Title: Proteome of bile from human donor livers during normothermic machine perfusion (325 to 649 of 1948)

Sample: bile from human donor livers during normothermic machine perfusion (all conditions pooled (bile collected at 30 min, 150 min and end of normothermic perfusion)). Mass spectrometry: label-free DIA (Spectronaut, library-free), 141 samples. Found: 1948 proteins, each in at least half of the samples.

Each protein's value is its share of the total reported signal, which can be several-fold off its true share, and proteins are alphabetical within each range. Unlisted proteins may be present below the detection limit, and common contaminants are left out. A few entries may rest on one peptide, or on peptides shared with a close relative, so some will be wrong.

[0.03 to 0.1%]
gene name,protein name
ACAA2,"3-ketoacyl-CoA thiolase, mitochondrial"
ACTBL2,Beta-actin-like protein 2
ACTR3,Actin-related protein 3
AGL,Glycogen debranching enzyme
ARHGDIA,Rho GDP-dissociation inhibitor 1
C8B,Complement component C8 beta chain
C8G,Complement component C8 gamma chain
CDC42,Cell division control protein 42 homolog
CTSZ,Cathepsin Z
ECHDC1,Ethylmalonyl-CoA decarboxylase
F11R,Junctional adhesion molecule A
FDPS,Farnesyl pyrophosphate synthase
GDI1,Rab GDP dissociation inhibitor alpha
GSTP1,Glutathione S-transferase P
HNRNPCL3/HNRNPCL1/HNRNPCL4,Heterogeneous nuclear ribonucleoprotein C-like 3
IGHV1-69,Immunoglobulin heavy variable 1-69
IGHV3-64D,Immunoglobulin heavy variable 3-64D
IGLC3,Immunoglobulin lambda constant 3
LGALS3BP,Galectin-3-binding protein
MME,Neprilysin
NIT2,Omega-amidase NIT2
PAH,Phenylalanine-4-hydroxylase
PGLYRP2,N-acetylmuramoyl-L-alanine amidase
RACK1,Small ribosomal subunit protein RACK1
RPL12,Large ribosomal subunit protein uL11
RPLP0,Large ribosomal subunit protein uL10
TGFBI,Transforming growth factor-beta-induced protein ig-h3
TKT,Transketolase
TPSB2/TPSAB1,Tryptase beta-2
UBE2L6,Ubiquitin/ISG15-conjugating enzyme E2 L6
UPB1,Beta-ureidopropionase
USF3,Basic helix-loop-helix domain-containing protein USF3
VIM,Vimentin
YWHAG,14-3-3 protein gamma
YWHAZ,14-3-3 protein zeta/delta

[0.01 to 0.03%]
gene name,name
AARS1,"Alanine--tRNA ligase, cytoplasmic"
ABCB4,Phosphatidylcholine translocator ABCB4
ABHD15,Protein ABHD15
ACAT2,"Acetyl-CoA acetyltransferase, cytosolic"
ACTR2,Actin-related protein 2
ADK,Adenosine kinase
AGR2,Anterior gradient protein 2 homolog
AK1,Adenylate kinase isoenzyme 1
AKR1B1,Aldo-keto reductase family 1 member B1
AKR1C3,Aldo-keto reductase family 1 member C3
AKR7A2,Aflatoxin B1 aldehyde reductase member 2
AKR7A3,Aldo-keto reductase family 7 member A3
ALDH3A2,Aldehyde dehydrogenase family 3 member A2
ALDH8A1,2-aminomuconic semialdehyde dehydrogenase
ALPL,"Alkaline phosphatase, tissue-nonspecific isozyme"
AMDHD1,Probable imidazolonepropionase
ANG,Angiogenin
ANXA1,Annexin A1
ANXA6,Annexin A6
APEH,Acylamino-acid-releasing enzyme
APOC3,Apolipoprotein C-III
ARF1,ADP-ribosylation factor 1
ARF4,ADP-ribosylation factor 4
ARHGDIB,Rho GDP-dissociation inhibitor 2
ARMCX1,Armadillo repeat-containing X-linked protein 1
ARPC1A,Actin-related protein 2/3 complex subunit 1A
ARPC1B,Actin-related protein 2/3 complex subunit 1B
ARPC3,Actin-related protein 2/3 complex subunit 3
ASAH1,Acid ceramidase
ATP5F1A,"ATP synthase F(1) complex subunit alpha, mitochondrial"
B2M,Beta-2-microglobulin
BAAT,Bile acid-CoA:amino acid N-acyltransferase
BDH2,Dehydrogenase/reductase SDR family member 6
BGN,Biglycan
BHMT2,S-methylmethionine--homocysteine S-methyltransferase BHMT2
C1RL,Complement C1r subcomponent-like protein
C2,Complement C2
C4BPB,C4b-binding protein beta chain
C7,Complement component C7
C8A,Complement component C8 alpha chain
CAB39,Calcium-binding protein 39
CACYBP,Calcyclin-binding protein
CALR,Calreticulin
CANX,Calnexin
CAPNS1,Calpain small subunit 1
CAPZA1,F-actin-capping protein subunit alpha-1
CAPZB,F-actin-capping protein subunit beta
CCT3,T-complex protein 1 subunit gamma
CCT6B,T-complex protein 1 subunit zeta-2
CCT8,T-complex protein 1 subunit theta
CD47,Leukocyte surface antigen CD47
CD59,CD59 glycoprotein
CFHR1,Complement factor H-related protein 1
CFL2,Cofilin-2
CKMT1A,"Creatine kinase U-type, mitochondrial"
CLIC1,Chloride intracellular channel protein 1
CLIC4,Chloride intracellular channel protein 4
CLTC,Clathrin heavy chain 1
CMPK1,UMP-CMP kinase
COL14A1,Collagen alpha-1(XIV) chain
COL18A1,Collagen alpha-1(XVIII) chain
COL1A2,Collagen alpha-2(I) chain
CORO1B,Coronin-1B
COX4I1,"Cytochrome c oxidase subunit 4 isoform 1, mitochondrial"
CPM,Carboxypeptidase M
CPNE3,Copine-3
CPPED1,Serine/threonine-protein phosphatase CPPED1
CPS1,"Carbamoyl-phosphate synthase [ammonia], mitochondrial"
CRYL1,Lambda-crystallin homolog
CSF2RB,Cytokine receptor common subunit beta
CTNNB1,Catenin beta-1
CTSB,Cathepsin B
CYB5A,Cytochrome b5
CYCS,Cytochrome c
DARS1,"Aspartate--tRNA ligase, cytoplasmic"
DBT,"Lipoamide acyltransferase component of branched-chain alpha-keto acid dehydrogenase complex, mitochondrial"
DCN,Decorin
DDAH1,"N(G),N(G)-dimethylarginine dimethylaminohydrolase 1"
DDX39B,Spliceosome RNA helicase DDX39B
DEFA1/DEFA3,Neutrophil defensin 1
DHRS7,Dehydrogenase/reductase SDR family member 7
DPP7,Dipeptidyl peptidase 2
DPYS,Dihydropyrimidinase
DPYSL2,Dihydropyrimidinase-related protein 2
DYNC1H1,Cytoplasmic dynein 1 heavy chain 1
ECI2,Enoyl-CoA delta isomerase 2
EEF1G,Elongation factor 1-gamma
EFEMP1,EGF-containing fibulin-like extracellular matrix protein 1
EFTUD2,116 kDa U5 small nuclear ribonucleoprotein component
EHD3,EH domain-containing protein 3
EIF5A,Eukaryotic translation initiation factor 5A-1
EIF6,Eukaryotic translation initiation factor 6
ENO3,Beta-enolase
ENPEP,Glutamyl aminopeptidase
ENPP7,Ectonucleotide pyrophosphatase/phosphodiesterase family member 7
EPHX1,Epoxide hydrolase 1
EPS8L2,Epidermal growth factor receptor kinase substrate 8-like protein 2
EZR,Ezrin
F12,Coagulation factor XII
F9,Coagulation factor IX
FABP4,"Fatty acid-binding protein, adipocyte"
FAM151A,Protein FAM151A
FASN,Fatty acid synthase
FBLN1,Fibulin-1
FCGBP,IgGFc-binding protein
FLNB,Filamin-B
FSCN1,Fascin
FTH1,Ferritin heavy chain
FUBP1,Far upstream element-binding protein 1
FUCA1,Tissue alpha-L-fucosidase
GALK1,Galactokinase
GALM,Galactose mutarotase
GANAB,Neutral alpha-glucosidase AB
GBE1,"1,4-alpha-glucan-branching enzyme"
GCLC,Glutamate--cysteine ligase catalytic subunit
GDA,Guanine deaminase
GGT1,Glutathione hydrolase 1 proenzyme
GLO1,Lactoylglutathione lyase
GLOD4,Glyoxalase domain-containing protein 4
GLUD1,"Glutamate dehydrogenase 1, mitochondrial"
GNAI2,Guanine nucleotide-binding protein G(i) subunit alpha-2
GNAI3,Guanine nucleotide-binding protein G(i) subunit alpha-3
GNAS,Guanine nucleotide-binding protein G(s) subunit alpha isoforms short
GNB1,Guanine nucleotide-binding protein G(I)/G(S)/G(T) subunit beta-1
GNMT,Glycine N-methyltransferase
GPD1,"Glycerol-3-phosphate dehydrogenase [NAD(+)], cytoplasmic"
GSR,"Glutathione reductase, mitochondrial"
GSS,Glutathione synthetase
GSTT1,Glutathione S-transferase theta-1
GSTT2B,Glutathione S-transferase theta-2B
GSTZ1,Maleylacetoacetate isomerase
HADHA,"Trifunctional enzyme subunit alpha, mitochondrial"
HADHB,"Trifunctional enzyme subunit beta, mitochondrial"
HAGH,"Hydroxyacylglutathione hydrolase, mitochondrial"
HEXB,Beta-hexosaminidase subunit beta
HINT1,Adenosine 5'-monophosphoramidase HINT1
HLA-A,"HLA class I histocompatibility antigen, A alpha chain"
HMGCS2,"Hydroxymethylglutaryl-CoA synthase, mitochondrial"
HNMT,Histamine N-methyltransferase
HNRNPA0,Heterogeneous nuclear ribonucleoprotein A0
HNRNPA1,Heterogeneous nuclear ribonucleoprotein A1
HNRNPD,Heterogeneous nuclear ribonucleoprotein D0
HNRNPK,Heterogeneous nuclear ribonucleoprotein K
HNRNPU,Heterogeneous nuclear ribonucleoprotein U
HOMER2,Homer protein homolog 2
HPN,Serine protease hepsin
HSD17B4,Peroxisomal multifunctional enzyme type 2
HSP90B1,Endoplasmin
HSPA4,Heat shock 70 kDa protein 4
HSPB1,Heat shock protein beta-1
IGFALS,Insulin-like growth factor-binding protein complex acid labile subunit
IGHV3-35,Probable non-functional immunoglobulin heavy variable 3-35
IGHV5-51,Immunoglobulin heavy variable 5-51
IGKV1-12/IGKV1D-12,Immunoglobulin kappa variable 1-12
IGLV3-25,Immunoglobulin lambda variable 3-25
IGLV7-46/IGLV7-43,Immunoglobulin lambda variable 7-46
IGLV8-61,Immunoglobulin lambda variable 8-61
IL1RAP,Interleukin-1 receptor accessory protein
IQGAP2,Ras GTPase-activating-like protein IQGAP2
KHK,Ketohexokinase
KLKB1,Plasma kallikrein
LCP1,Plastin-2
LGALS1,Galectin-1
LGALS3,Galectin-3
LHPP,Phospholysine phosphohistidine inorganic pyrophosphate phosphatase
LMAN2,Vesicular integral-membrane protein VIP36
LMNB2,Lamin-B2
LUM,Lumican
LYZ,Lysozyme C
MACROH2A1,Core histone macro-H2A.1
MAOB,Amine oxidase [flavin-containing] B
MGST1,Microsomal glutathione S-transferase 1
MGST3,"Glutathione S-transferase 3, mitochondrial"
MMP7,Matrilysin
MMP9,Matrix metalloproteinase-9
MPST,3-mercaptopyruvate sulfurtransferase
MT-CO2,Cytochrome c oxidase subunit 2
MTTP,Microsomal triglyceride transfer protein large subunit
MUC1,Mucin-1
MYH10,Myosin-10
MYH11,Myosin-11
MYH14,Myosin-14
MYLK,"Myosin light chain kinase, smooth muscle"
MYO1D,Unconventional myosin-Id
NAPRT,Nicotinate phosphoribosyltransferase
NCL,Nucleolin
NIBAN1,Protein Niban 1
PAICS,Bifunctional phosphoribosylaminoimidazole carboxylase/phosphoribosylaminoimidazole succinocarboxamide synthetase
PCBD1,Pterin-4-alpha-carbinolamine dehydratase
PCBP1,Poly(rC)-binding protein 1
PCBP2,Poly(rC)-binding protein 2
PCK1,"Phosphoenolpyruvate carboxykinase, cytosolic [GTP]"
PCK2,"Phosphoenolpyruvate carboxykinase [GTP], mitochondrial"
PDCD10,Programmed cell death protein 10
PDIA3,Protein disulfide-isomerase A3
PDIA4,Protein disulfide-isomerase A4
PFKL,"ATP-dependent 6-phosphofructokinase, liver type"
PHB1,Prohibitin 1
PHGDH,D-3-phosphoglycerate dehydrogenase
PKM,Pyruvate kinase PKM
PLBD2,Putative phospholipase B-like 2
PLD1,Phospholipase D1
PLEC,Plectin
PLS3,Plastin-3
PLTP,Phospholipid transfer protein
PPA1,Inorganic pyrophosphatase
PRDX5,"Peroxiredoxin-5, mitochondrial"
PRG4,Proteoglycan 4
PRKACA,cAMP-dependent protein kinase catalytic subunit alpha
PSAT1,Phosphoserine aminotransferase
PSMA2,Proteasome subunit alpha type-2
PSMA4,Proteasome subunit alpha type-4
PSMA5,Proteasome subunit alpha type-5
PSMA7,Proteasome subunit alpha type-7
PSMB1,Proteasome subunit beta type-1
PSMB2,Proteasome subunit beta type-2
PSMB4,Proteasome subunit beta type-4
PSMD5,26S proteasome non-ATPase regulatory subunit 5
PSME1,Proteasome activator complex subunit 1
PTPRD,Receptor-type tyrosine-protein phosphatase delta
PYGB,"Glycogen phosphorylase, brain form"
QPRT,Nicotinate-nucleotide pyrophosphorylase [carboxylating]
RAB10,Ras-related protein Rab-10
RAB11B,Ras-related protein Rab-11B
RAB2A,Ras-related protein Rab-2A
RAB7A,Ras-related protein Rab-7a
RAPGEF2,Rap guanine nucleotide exchange factor 2
RBP5,Retinol-binding protein 5
REEP6,Receptor expression-enhancing protein 6
RGN,Regucalcin
RHOC,Rho-related GTP-binding protein RhoC
RNH1,Ribonuclease inhibitor
RNPEP,Aminopeptidase B
RPL10A,Large ribosomal subunit protein uL1
RPL13A,Large ribosomal subunit protein uL13
RPL15,Large ribosomal subunit protein eL15
RPL22,Large ribosomal subunit protein eL22
RPS16,Small ribosomal subunit protein uS9
RPS21,Small ribosomal subunit protein eS21
RPS3,Small ribosomal subunit protein uS3
RPS4X,"Small ribosomal subunit protein eS4, X isoform"
RPSA,Small ribosomal subunit protein uS2
RRBP1,Ribosome-binding protein 1
RSU1,Ras suppressor protein 1
RTN4,Reticulon-4
S100A6,Protein S100-A6
S100A8,Protein S100-A8
SAR1B,Small COPII coat GTPase SAR1B
SEC14L2,SEC14-like protein 2
SEPTIN2,Septin-2
SERPINA4,Kallistatin
SERPINA5,Plasma serine protease inhibitor
SERPINA6,Corticosteroid-binding globulin
SERPINA7,Thyroxine-binding globulin
SERPINB1,Leukocyte elastase inhibitor
SERPINB8,Serpin B8
SLC25A3,Solute carrier family 25 member 3
SLC25A5,ADP/ATP translocase 2
SLC2A1,"Solute carrier family 2, facilitated glucose transporter member 1"
SOD1,Superoxide dismutase [Cu-Zn]
SOD2,"Superoxide dismutase [Mn], mitochondrial"
SOD3,Extracellular superoxide dismutase [Cu-Zn]
SPP1,Osteopontin
SPTBN1,"Spectrin beta chain, non-erythrocytic 1"
ST6GAL1,"Beta-galactoside alpha-2,6-sialyltransferase 1"
SUGT1,Protein SGT1 homolog
SYNCRIP,Heterogeneous nuclear ribonucleoprotein Q
SYNPO2,Synaptopodin-2
THBS1,Thrombospondin-1
TIMP1,Metalloproteinase inhibitor 1
TM9SF3,Transmembrane 9 superfamily member 3
TMED10,Transmembrane emp24 domain-containing protein 10
TMPRSS2,Transmembrane protease serine 2
TMPRSS6,Transmembrane protease serine 6
TMT1A,Thiol S-methyltransferase TMT1A
TREM1,Triggering receptor expressed on myeloid cells 1
TSPO,Translocator protein
TTN,Titin
TUBB2A,Tubulin beta-2A chain
TWF1,Twinfilin-1
TXN,Thioredoxin
TYMP,Thymidine phosphorylase
UBA1,Ubiquitin-like modifier-activating enzyme 1
UBE2D3,Ubiquitin-conjugating enzyme E2 D3
UBE2N,Ubiquitin-conjugating enzyme E2 N
UROC1,Urocanate hydratase
USP7,Ubiquitin carboxyl-terminal hydrolase 7
VCL,Vinculin
VCP,Transitional endoplasmic reticulum ATPase
VDAC1,Non-selective voltage-gated ion channel VDAC1